# Trypanosoma brucei arginyl-tRNA synthetase, putative (Tb927.11.1990)

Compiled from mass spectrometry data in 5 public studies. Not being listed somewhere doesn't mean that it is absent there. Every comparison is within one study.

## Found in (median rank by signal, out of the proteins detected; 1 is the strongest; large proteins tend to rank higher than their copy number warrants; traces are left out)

- cultured cells  no. 430 of 3700 (4 studies, 110 to 520)
- bloodstream form  no. 480 of 3900 (1 study)

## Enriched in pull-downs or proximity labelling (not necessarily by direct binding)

- streptavidin pull-downs from Trypanosoma brucei bloodstream forms; CARP3-BirA* proximity labelling vs control: 3.4x (n=3)